Trypanosoma cruzi DNA-directed RNA polymerase II/III subunit (TCDM_14229)

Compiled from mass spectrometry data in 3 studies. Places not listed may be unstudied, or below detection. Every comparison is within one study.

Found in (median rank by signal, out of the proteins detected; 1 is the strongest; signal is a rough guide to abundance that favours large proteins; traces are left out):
- cultured cells [no. 1200 of 3200 (3 studies, 1100 to 2100)]
- cultured cells (Trypanosoma cruzi with Rattus norvegicus) [no. 1200 of 3100 (1 study)]
- cultured cells [no. 1300 of 1900 (1 study)]

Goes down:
- Trypanosoma cruzi Sylvio X10 cell culture-derived trypomastigotes from infected H9-C2 cardiomyocyte cultures vs Trypanosoma cruzi Sylvio X10 epimastigotes from axenic culture | cell-derived trypomastigotes vs epimastigotes | 1.5× (n=4)